# MAP3K8, Mitogen-activated protein kinase kinase kinase 8, Homo sapiens

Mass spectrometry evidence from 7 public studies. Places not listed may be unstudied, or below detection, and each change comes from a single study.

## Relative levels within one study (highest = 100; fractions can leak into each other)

* HCC1419 cells 100, BT-20 cells 88, CAL-51 cells 84, SUM149PT cells 77, down to MDA-MB-157 cells 31
* TALL-104 cells 100, CCRF-SB cells 77, COG-LL-356h cells 56, Kasumi-10 cells 55, down to SUP-B15 cells 6

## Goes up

* human ReNcell neural stem cells differentiated into neurons | day 18 vs day 0 of neuronal induction, 2D culture | 2.1x (n=2)
* human ReNcell neural stem cells differentiated into neurons | day 3 vs day 0 of neuronal induction, 3D culture | 2.3x (n=2)
* human ReNcell neural stem cells differentiated into neurons | day 8 vs day 0 of neuronal induction, 3D culture | 1.9x (n=2)
* human ReNcell neural stem cells differentiated into neurons | day 18 vs day 0 of neuronal induction, 3D culture | 1.8x (n=2)

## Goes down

* primary B cells isolated from human peripheral blood and cultured | EBV infection (2 days) vs uninfected | 1.5x (n=3)
* primary B cells isolated from human peripheral blood and cultured | EBV infection (4 days) vs uninfected | 1.8x (n=3)
* primary B cells isolated from human peripheral blood and cultured | EBV infection (7 days) vs uninfected | 2x (n=3)
* primary B cells isolated from human peripheral blood and cultured | EBV infection (14 days) vs uninfected | 2.2x (n=3)
* primary B cells isolated from human peripheral blood and cultured | EBV infection (28 days) vs uninfected | 2.6x (n=3)
* human induced pluripotent stem cells 201B7 vs human dermal fibroblasts HDF1388 in culture | iPSC 201B7 vs parental dermal fibroblasts | quantified only in Fibroblasts (n=3)
* early-stage non-small cell lung cancer tumours | large cell neuroendocrine carcinoma vs adenocarcinoma | 1.4x (n=10)

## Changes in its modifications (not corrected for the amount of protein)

* S141 phosphorylation (P41279): human pluripotent stem cells differentiating into cerebral organoids | 8 days vs 0 min of differentiation | 1.9x higher (n=4)
* S257 phosphorylation (P41279): human pluripotent stem cells differentiating into cerebral organoids | 8 days vs 0 min of differentiation | 1.6x higher (n=4)